Dimethylmalic acid

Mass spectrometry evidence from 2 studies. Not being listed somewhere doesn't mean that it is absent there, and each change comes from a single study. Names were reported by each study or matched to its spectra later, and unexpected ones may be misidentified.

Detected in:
- cultured cells (Bacillus subtilis) — 1 study
- cultured cells (Mycobacterium tuberculosis) — 1 study

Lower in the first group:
- Bacillus subtilis CU1065 cells grown in LB; 0.15 mM MnCl2 for 60 min vs untreated, yqgC sodA deletion: 4.4-fold (n=3)